Homo sapiens DDX11L8 (Putative ATP-dependent DNA helicase DDX11-like protein 8)

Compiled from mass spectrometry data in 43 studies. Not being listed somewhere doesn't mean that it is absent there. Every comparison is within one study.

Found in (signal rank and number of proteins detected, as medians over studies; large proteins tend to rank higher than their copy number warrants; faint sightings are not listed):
- Huh7 xenograft tumor (Homo sapiens with Mus musculus) | #920 of 4400 (1 study)
- Panc-1 cells | #2700 of 7000 (2 studies, 920 to 4500)
- K029A cells | #3000 of 6300 (1 study)
- HAP1 cells | #3900 of 8600 (3 studies, 3800 to 5600)
- Mast97 cells | #4100 of 8700 (1 study)
- induced pluripotent stem cells | #4000 of 8000 (3 studies, 3200 to 4500)
- prostate cancer cells | #4500 of 9600 (1 study)
- HEK293 cells | #4400 of 8200 (3 studies, 3900 to 5100)
- HEK293T cells | #4400 of 7400 (6 studies, 2700 to 6600)
- SUM159PT cells | #4200 of 6400 (1 study)
- Flp-In T-REx 293 cells | #4900 of 8300 (1 study)
- OV81.2 cells | #4700 of 7200 (1 study)
- MAST109 cells | #5200 of 8700 (1 study)
- MFM223 and MDA-MB-231 cells | #4700 of 6900 (1 study)
- PSN1 cells | #5500 of 8900 (1 study)
- KCNR cells | #5600 of 8700 (1 study)
- HaCaT cells | #5600 of 8400 (1 study)
- MCF7 cells | #6100 of 8900 (1 study)

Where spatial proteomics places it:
- nucleus | U2OS cells, CFBE41o- cells
- cytosol (UniProt gives nucleus and nucleolus) | HEK293 cells

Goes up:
- human 22Rv1 prostate cancer cells vs human RWPE-1 benign prostate epithelial cells; 22Rv1 prostate cancer cells vs benign RWPE-1 cells, both in MEM: 1.7-fold (n=3)
- embryoid bodies differentiated from human HS980 embryonic stem cells vs human HS980 embryonic stem cells; embryoid body differentiation vs undifferentiated stem cells: 2.1-fold (n=3)
- human HEK293T cells; MG132 vs DMSO in cysteine-free medium: 2-fold (n=4)
- human hTERT-RPE-1 cells synchronised with palbociclib; 6 h (S phase) vs 0 h after release from palbociclib arrest: 1.4-fold (n=2)
- human hTERT-RPE-1 cells synchronised with palbociclib; 10 h (G2) vs 0 h after release from palbociclib arrest: 1.6-fold (n=2)
- human hTERT-RPE-1 cells synchronised with palbociclib; 15 h (M/early G1) vs 0 h after release from palbociclib arrest: 1.6-fold (n=2)
- human KOLF2.1J iPSCs differentiated into neurons in culture; day 21 of neuronal differentiation vs undifferentiated iPSCs: 2.3-fold (n=5)
- chromatin-enriched fraction of human H9 naive pluripotent stem cells; DNMT3L knockout vs wild type: 1.9-fold (n=3)
- human OCI-Ly18 diffuse large B cell lymphoma cells; EZH2 inhibitor vs DMSO: 1.5-fold (n=4)

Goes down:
- cultured human cells; covalent PIN1 inhibitor CL41 vs DMSO: 2.3-fold (n=2)
- cultured human cells; covalent PIN1 inhibitor CL71 vs DMSO: 1.9-fold (n=2)
- cultured human cells (FamC set); Torin plus CK2 inhibitor vs Torin alone: 1.4-fold (n=4)
- embryoid bodies differentiated from human H9 embryonic stem cells vs human H9 embryonic stem cells; embryoid body differentiation vs undifferentiated stem cells: 1.5-fold (n=3)
- human HEK293T cells; chronic heat stress 39 °C for 4 days vs 37 °C, wild type: 2.1-fold (n=3)
- human HEK293T cells; chronic heat stress 39 °C for 4 days vs 37 °C, Hsp90α knockout: 2.4-fold (n=3)
- human HEK293T cells; chronic heat stress 39 °C for 4 days vs 37 °C, Hsp90β knockout: 1.8-fold (n=3)
- human hiPSC-derived Ngn2-induced neurons vs human hiPSCs; Ngn2-induced neurons (18 days) vs hiPSCs: 11-fold (n=2)
- human iPSC-derived cells carrying doxycycline-inducible NGN2, cultured feeder-free; day 7 of neuronal induction vs undifferentiated iPSCs: quantified only in iPSC (n=3)
- human iPSC-derived cells carrying doxycycline-inducible NGN2, cultured feeder-free; day 14 of neuronal induction vs undifferentiated iPSCs: quantified only in iPSC (n=3)
- human induced pluripotent stem cells differentiated into keratinocytes in culture; day 17 of differentiation vs day 0: quantified only in Day 0 (n=5)
- human KOLF2.1J iPSCs differentiated into neurons in culture; day 3 of neuronal differentiation vs undifferentiated iPSCs: 2.4-fold (n=5)
- chronically BRAF-inhibitor adapted human K029A melanoma cells; pitavastatin (24 h) vs DMSO, in LacZ-expressing cells: 1.3-fold (n=3)
- NP-40-soluble proteins of human K562 cells; heat shock (1 h recovery) vs mock shock: 1.7-fold (n=3)
- human PANC-1 pancreatic cancer cells; RMC-7977 (24 h) vs DMSO: 1.9-fold (n=3)

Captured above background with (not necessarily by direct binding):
- streptavidin-bead pull-downs from human HEK293T cell lysate; nucleosome pull-down vs empty beads: quantified only in nucleosome (n=3)

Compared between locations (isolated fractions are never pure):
- Homo sapiens HEK293F cells; nuclear fraction vs cytoplasmic fraction: 3.4-fold higher (n=4)
- human HEK293T cells expressing cleavable epitope-tagged SEC61b; microsomes vs cell lysate: 1.8-fold lower (n=3)